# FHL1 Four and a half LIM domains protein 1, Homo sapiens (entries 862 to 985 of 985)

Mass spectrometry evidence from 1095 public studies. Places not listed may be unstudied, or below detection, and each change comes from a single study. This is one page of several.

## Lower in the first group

* invasive carcinoma vs FOXJ1-negative epithelium, in laser-microdissected epithelial cells from human fallopian tube lesions and high-grade serous carcinoma: 1.9× (n=6)
* TM9SF2 knockdown vs non-targeting shRNA control, in human H460 lung cancer cells: 1.6× (n=3)
* E326K GCase overexpression vs empty vector, in human Flp-In T-REx HEK293 cells inducibly expressing V5-FLAG-tagged GCase or empty vector: 1.3× (n=2)
* ATP5PD knockout vs wild type, in human HEK293T cells: 1.7× (n=3)
* MG132 vs DMSO in complete medium, in human HEK293T cells: 1.8× (n=4)
* 14 days on 2D polystyrene vs day 0, in CD34-positive hematopoietic stem cells from mobilized peripheral blood of healthy donors, expanded in vitro: 3.6× (n=4)
* 14 days on 3D PDMS scaffolds vs day 0, in CD34-positive hematopoietic stem cells from mobilized peripheral blood of healthy donors, expanded in vitro: 3.3× (n=4)
* HCMV infection (48 h) vs mock, in wild-type cells, in human HFF-1 foreskin fibroblasts: 2.4× (n=4)
* HCMV infection (72 h) vs mock, in wild-type cells, in human HFF-1 foreskin fibroblasts: 3.6× (n=4)
* HCMV infection (48 h) vs mock, in ZAP knockout cells, in human HFF-1 foreskin fibroblasts: 1.9× (n=4)
* HCMV infection (72 h) vs mock, in ZAP knockout cells, in human HFF-1 foreskin fibroblasts: 3.2× (n=4)
* MG132 (from 2 h after infection) vs no MG132, in vaccinia virus infection at 12 h, in human HFFF-TERT fibroblasts: 1.4× (n=3)
* Torin2 (24 h) vs DMSO, in human HMC3 microglial cells: 1.6× (n=3)
* induced hepatocytes vs iPSCs, both control, in induced hepatocytes differentiated from human iPSCs in culture vs human induced pluripotent stem cells: 2.6× (n=5)
* day 40 neurons vs undifferentiated iPSCs, in human iPSC-derived NGN2-induced glial-free excitatory neurons (igNeurons) differentiated from iPSCs: 1.9× (n=3)
* iPSC 201B7 vs parental dermal fibroblasts, in human induced pluripotent stem cells 201B7 vs human dermal fibroblasts HDF1388 in culture: 2.6× (n=3)
* aneurysm tissue without thrombus vs control aorta, in infrarenal abdominal aorta tissue from human adults: 10× (n=5)
* lesional psoriasis skin vs healthy control skin, in laser-microdissected inner epidermis (excluding stratum corneum) of human skin biopsies: 2.6× (n=8)
* TNFα and IL-1β stimulation (14 days) vs unstimulated, in small extracellular vesicles from the supernatant of human iPSC-derived astrocytes: 1.9× (n=5)
* day 17 of differentiation vs day 0, in human induced pluripotent stem cells differentiated into keratinocytes in culture: 2.9× (n=5)
* day 5 vs day 3 of doxycycline-induced NGN3 differentiation, in human NGN3-inducible iPSC-derived neurons (NGN3m line) differentiated in culture: 2× (n=3)
* day 4 of differentiation vs day 0 iPSCs, in human Ff-I01 iPSCs differentiated into hepatocyte-like cells in 2D culture: 1.7× (n=2)
* day 7 of differentiation vs day 0 iPSCs, in human Ff-I01 iPSCs differentiated into hepatocyte-like cells in 2D culture: 6× (n=3)
* day 9 of differentiation vs day 0 iPSCs, in human Ff-I01 iPSCs differentiated into hepatocyte-like cells in 2D culture: 6.6× (n=3)
* day 11 of differentiation vs day 0 iPSCs, in human Ff-I01 iPSCs differentiated into hepatocyte-like cells in 2D culture: 11× (n=3); this study has 3 more such comparisons
* chronic BRAF-inhibitor resistant vs parental, both DMSO-treated, in human K029A melanoma cells: 2.5× (n=3)
* hypoxia (1% O2, 48 h) then 5-day normoxic recovery vs normoxia at day 25, in iPSC-derived kidney organoids at day 25 of differentiation: 1.6× (n=4)
* hepatocellular carcinoma tumor vs adjacent non-tumor tissue, in liver tissue from patients with hepatocellular carcinoma: 2.4× (n=124)
* liver metastasis vs normal adjacent colon mucosa, in liver tissue of patients with metastatic colorectal cancer vs colon tissue of patients with metastatic colorectal cancer: 16× (n=4)
* LNCaP prostate cancer cells vs benign RWPE-1 cells, both in MEM, in human LNCaP prostate cancer cells vs human RWPE-1 benign prostate epithelial cells: quantified only in RWPE-1 MEM (n=3)
* lung adenocarcinoma vs matched adjacent normal lung, in surgically resected lung tissue from lung adenocarcinoma patients: 1.8× (n=22)
* lung tumor vs normal tumor-adjacent tissue, in lung tissue of non-small cell lung cancer patients: 5.2× (n=25)
* large cell carcinoma vs adenocarcinoma, in early-stage non-small cell lung cancer tumours: 1.6× (n=22)
* A-83-01 vs no inhibitor, both with TGFb, in human LX2 hepatic stellate cells: 1.5× (n=3)
* long-term estrogen-deprived (LTED) vs parental, both serum-starved and unstimulated, in human MCF7 breast cancer cells: quantified only in parental 0 min (n=3)
* tamoxifen-resistant (TAMR) vs parental, both serum-starved and unstimulated, in human MCF7 breast cancer cells: quantified only in parental 0 min (n=3)
* long-term estrogen-deprived (LTED) cells in their own estrogen-free medium vs parental cells in normal medium, in human MCF7 breast cancer cells: quantified only in parental (n=3)
* tamoxifen-resistant (TAMR) cells with 4-hydroxytamoxifen vs parental cells in normal medium, in human MCF7 breast cancer cells: quantified only in parental (n=3)
* long-term estrogen deprivation vs parental regular medium, in human MCF7 breast cancer cells: 9.3× (n=3)
* palbociclib (7 days) vs DMSO, in serum-free culture medium of human MDA-MB-231 breast cancer cells: 1.3× (n=3)
* radioresistant vs parental (radiosensitive), in human MDA-MB-231 triple-negative breast cancer cells: 3.9× (n=3)
* long-term zinc treatment vs untreated, in human PC-3 prostate cancer cells: 3.2× (n=3)
* enlarged cells vs contact-inhibited cells, both in palbociclib for 6 days, in human RPE1 cells arrested in G1 with palbociclib: 2.2× (n=3)
* differentiated vs undifferentiated, wild type, in human SH-SY5Y neuroblastoma cells: 1.9× (n=3)
* retinoic acid in 10% FBS for 6 days vs undifferentiated, in human SH-SY5Y neuroblastoma cells: 2× (n=3)
* 2 days after wounding vs 1 day after wounding, in full-thickness skin biopsies from leg wounds of healthy older adults: 1.5× (n=14)
* 7 days after wounding vs 1 day after wounding, in full-thickness skin biopsies from leg wounds of healthy older adults: 3.2× (n=14)
* 2% DMSO vs N2B27 medium without DMSO, in human naive pluripotent stem cells differentiated in 2D culture toward trophectoderm: 2.5×
* temozolomide for 6 days vs untreated, in human U251 glioblastoma cells under continuous temozolomide treatment: 2.5× (n=5)
* U266 EVs vs MM.1s EVs, in extracellular vesicles from human U266 multiple myeloma cells vs extracellular vesicles from human MM.1s multiple myeloma cells: 10× (n=3)
* TBXT-inhibiting DARPin D4 vs control DARPin E3_5, both with non-targeting sgRNA, in human UM-Chor1 chordoma cells expressing Cas9: 10× (n=3)
* TBXT-inhibiting DARPin D4 vs control DARPin E3_5, both with IGFBP3 knockout, in human UM-Chor1 chordoma cells expressing Cas9: 7.7× (n=3)

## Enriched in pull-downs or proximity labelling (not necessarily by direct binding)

* GST-Spike tail (1237-1273) pull-down vs GST alone, in glutathione-Sepharose pull-downs from human 293T cell lysate: 2200× (n=3)
* anti-PP4C vs IgG, control shRNA, in immunoprecipitates from human 59M ovarian cancer cells: 2.5× (n=3)
* PLIN1-APEX2 labeling vs negative control without H2O2, both with forskolin, in neutravidin pull-downs of biotinylated proteins from human adipocytes differentiated in culture from adipose-derived progenitor cells: quantified only in PLIN1 Fsk (n=3)
* nanoparticle set A enrichment vs no nanoparticles, in human cerebrospinal fluid peptides in the flow-through of mixed-mode anion exchange glycopeptide enrichment: 8.3× (n=2)
* RP11-433J24.5 microprotein pull-down vs FLAG control, in anti-FLAG pull-downs from human cells expressing FLAG-tagged constructs: quantified only in RP11-433J24.5 bait (n=3)
* RNA1.2 sense probe vs antisense probe, in lncRNA RAP-MS pull-downs from human foreskin fibroblasts lytically infected with HCMV Toledo: quantified only in RNA1.2 sense (n=2)
* RNA4.9 sense probe vs antisense probe, in lncRNA RAP-MS pull-downs from human foreskin fibroblasts lytically infected with HCMV Toledo: quantified only in RNA4.9 sense (n=2)
* TurboID-SCAPER pull-down vs untagged cells, both with combretastatin A4, in streptavidin pull-downs of biotinylated proteins from human Flp-In T-REx HEK293 cells: 2.7× (n=2)
* GFP-NRBP1 pull-down vs wild-type cells (no GFP), untreated, in anti-GFP pull-downs from human HEK293 cells: 3.2× (n=5, technical repeats)
* HA-CCDC127 pull-down vs mock, both in FAM136A knockout cells, in anti-HA immunoprecipitates from human HEK293 Flp-In T-REx FAM136A knockout cells grown on glucose: quantified only in HA-CCDC127 (n=4)
* 1 uM Rabazi probe vs 1 uM rabeprazole without azide, in probe-labelling pull-downs from human HEK293 MSR cells: 3.7× (n=3)
* 10 uM Rabazi probe vs 10 uM rabeprazole without azide, in probe-labelling pull-downs from human HEK293 MSR cells: 3.9× (n=3)
* APEX2-SEC12 vs APEX2 alone, in parental cells, in human 293T cells expressing APEX2 alone or APEX2-tagged ER exit site components: 5.3× (n=4)
* APEX2-SEC13 vs APEX2 alone, in parental cells, in human 293T cells expressing APEX2 alone or APEX2-tagged ER exit site components: 7× (n=4)
* APEX2-SEC23B vs APEX2 alone, in parental cells, in human 293T cells expressing APEX2 alone or APEX2-tagged ER exit site components: 5.5× (n=4)
* APEX2-SEC24A vs APEX2 alone, in parental cells, in human 293T cells expressing APEX2 alone or APEX2-tagged ER exit site components: 4.2× (n=4); this study has 8 more such comparisons
* split TurboID tau repeat domain proximity labeling vs mock transfection, in streptavidin pull-downs of biotinylated proteins from human HEK293T cells: quantified only in split TurboID TauRD (n=6)
* Flag-p62 pull-down vs empty vector pull-down, in anti-Flag pull-downs from human HEK293T cells: 7.4× (n=3)
* NUDT5-3xFlag pull-down vs untagged control pull-down, in anti-FLAG pull-downs from human HEK293T cells: 2.6× (n=3, technical repeats)
* NUDT5 Y74F-3xFlag pull-down vs untagged control pull-down, in anti-FLAG pull-downs from human HEK293T cells: 2.4× (n=3, technical repeats)
* AATF pull-down vs normal IgG control, in anti-AATF immunoprecipitates from human KMS-27 multiple myeloma cells vs anti-IgG immunoprecipitates from human KMS-27 multiple myeloma cells: quantified only in AATF IP (n=4)
* TRIM24 pull-down vs IgG, in RIME pull-downs from human MCF-7 cells: quantified only in MCF-7 TRIM24 (n=4)
* surface-biotinylated capture vs control capture, hypoxia, in streptavidin pull-downs from patient-derived glioblastoma culture U3017MG: 5.8× (n=3)
* endocytosed biotinylated capture vs control capture, hypoxia, in streptavidin pull-downs from patient-derived glioblastoma culture U3017MG: 7.6× (n=3)
* APEX2-CCNF biotinylation with biotin-phenol vs without biotin-phenol, in streptavidin pull-downs from human SH-SY5Y cells stably expressing myc-APEX2-CCNF: 2.4× (n=3)
* HA-Ub-PA probe pull-down vs no-probe control, in anti-HA pull-downs from human SH-SY5Y neuroblastoma cell lysates: 2× (n=2)
* FRS2-APEX2 pull-down vs FRS2-mNeonGreen no-APEX control, in serum-free medium, in streptavidin pull-downs of biotin-phenol-labeled proteins from human UW228 medulloblastoma cells expressing FRS2 fusions: 4.2× (n=3)

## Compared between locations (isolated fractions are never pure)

* embryonal carcinoma cells vs foreskin fibroblasts, in Homo sapiens: 10× lower (n=3)
* primary adipocytes vs stromal vascular fraction, in Homo sapiens: 5.3× higher (n=7)
* blood outgrowth endothelial cells vs umbilical vein endothelial cells, both untreated, in Homo sapiens: 3.5× higher (n=3)
* CAF secretome vs colorectal cancer cell secretome, in Homo sapiens culture medium: 1.6× higher (n=9)
* nucleus vs cytosol, resting cells, in Homo sapiens CD4+ T cells: 4.2× lower (n=3)
* membrane/organelle fraction vs cytosol, resting cells, in Homo sapiens CD4+ T cells: 4× lower (n=3)
* CD8+ T cells vs B cells, in Homo sapiens: 1.9× higher (n=4)
* isolated cerebral vessels vs bulk cortical tissue, in cortical brain tissue of healthy adult humans: 6.8× lower (n=4)
* embryonic stem cells vs foreskin fibroblasts, in Homo sapiens: 3.9× lower (n=3)
* epithelium overlying fibroblastic foci vs IPF alveoli, in laser-capture microdissected formalin-fixed lung tissue from humans: 4.7× lower (n=11)
* FOXJ1-positive vs FOXJ1-negative epithelium, in laser-microdissected epithelial cells from human fallopian tube lesions and high-grade serous carcinoma: 2.1× lower (n=25)
* fibroblastic foci vs IPF alveoli, in laser-capture microdissected formalin-fixed lung tissue from humans: 2× higher (n=12)
* fibroblasts vs iPSCs, in Homo sapiens: 4.3× higher (n=3)
* foreskin fibroblasts vs H9 embryonic stem cells, in Homo sapiens: 2.1× higher (n=3)
* nuclear vs cytoplasmic fraction, mock-infected, in Homo sapiens foreskin fibroblasts: 6.4× lower (n=3)
* tumor cell regions vs cancer-associated fibroblast regions, in Homo sapiens: quantified only in CAFs (n=3)
* immortalized HCMEC/D3 cells vs primary HBMVEC, in Homo sapiens: 1.9× higher (n=3)
* nuclear fraction vs cytoplasmic fraction, in Homo sapiens HEK293F cells: 1.6× lower (n=4)
* hepatic stellate cells vs hepatocytes, in Homo sapiens: 190× higher (n=3)
* HepG2 cells vs PH5CH hepatocytes, in Homo sapiens: 30× lower (n=3)
* HLE cells vs PH5CH hepatocytes, in Homo sapiens: 2.8× lower (n=3)
* HT-29 cells vs iPSCs, in Homo sapiens: 13× lower (n=3)
* Huh-7 Lunet hepatoma cells vs HEK293 cells, in Homo sapiens: quantified only in HEK293 (n=4)
* HUVECs vs iPSCs, in Homo sapiens: 6× higher (n=3)
* hiPS cells vs HEK293 cells, both carrying inducible KRAB-dCas9, in Homo sapiens: 8.3× lower (n=3)
* KURAMOCHI vs NIHOVCAR3 cells, in Homo sapiens: 3.6× higher (n=6)
* KURAMOCHI vs CAOV3 cells, in Homo sapiens: 2.9× lower (n=6)
* CD44-negative GLAST-negative oligodendrocyte-like cells vs CD44-positive GLAST-positive astrocyte-like cells, in sorted cells of the IDH1-mutant astrocytoma-derived line LGG275 after growth factor withdrawal: 2× lower (n=3)
* liver sinusoidal endothelial cells vs hepatocytes, in Homo sapiens: 54× higher (n=3)
* blood vessels vs alveoli, in laser-microdissected formalin-fixed paraffin-embedded lung sections from people with idiopathic pulmonary fibrosis: 4.5× higher (n=3)
* monocytes vs CD8+ T cells, in Homo sapiens: 12× lower (n=4)
* nucleus vs cytosol, in human neural stem cells: 2.2× lower (n=4)
* hSYN1::dTomato+ neurons vs SOX2::EGFP+ progenitors at day 40, in Homo sapiens: 1.7× lower (n=3)
* hSYN1::dTomato+ neurons vs SOX2::EGFP+ progenitors at day 60, in Homo sapiens: 1.4× lower (n=3)
* hSYN1::dTomato+ neurons vs SOX2::EGFP+ progenitors at day 90, in Homo sapiens: 1.5× lower (n=3)
* stroma vs tumor epithelium, in Homo sapiens: 8.5× higher (n=15)
* RKO cells vs iPSCs, in Homo sapiens: 11× lower (n=3)
* tumor cell compartment vs stroma compartment, primary tumor, in Homo sapiens: 4.8× lower (n=12)
* fibroblast-like synoviocytes vs mesenchymal stromal cells, in Homo sapiens: 2.2× higher (n=5)
* type 2 vs type 1 fibres, before training, in Homo sapiens: 2.2× higher (n=4)
* visceral vs subcutaneous adipose tissue, in Homo sapiens: 1.6× higher (n=32)
* whole adipose tissue vs stromal vascular fraction, in Homo sapiens: 3.3× higher (n=7)

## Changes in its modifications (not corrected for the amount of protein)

* K22 acetylation (Q13642): catalytically inactive HDAC2 transgene vs wild type, in human HAP1 cells: 1.6× higher (n=3)
* K34 ubiquitylation (GlyGly on lysine) (Q13642): atrial fibrillation vs sinus rhythm, in left atrial appendage tissue of patients undergoing cardiac valve surgery: 1.5× higher (n=3)
* K86 acetylation (Q13642): KANSL2 knockout vs wild type, in human JJN3 multiple myeloma cells: 1.6× lower (n=4)